Title: Clostridioides difficile hslO (33 kDa chaperonin) [Q17ZW5]

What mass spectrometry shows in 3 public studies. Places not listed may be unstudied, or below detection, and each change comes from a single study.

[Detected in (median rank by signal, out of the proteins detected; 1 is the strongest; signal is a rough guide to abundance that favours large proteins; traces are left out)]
  cultured cells (Clostridioides difficile with Agathobacter rectalis) | #430 of 1700 (1 study)
  cultured cells | #650 of 1600 (3 studies, 620 to 660)

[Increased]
  co-culture with Agathobacter rectalis vs mono-culture, in Clostridioides difficile 630 grown anaerobically in mGAM medium: 1.6x (n=4)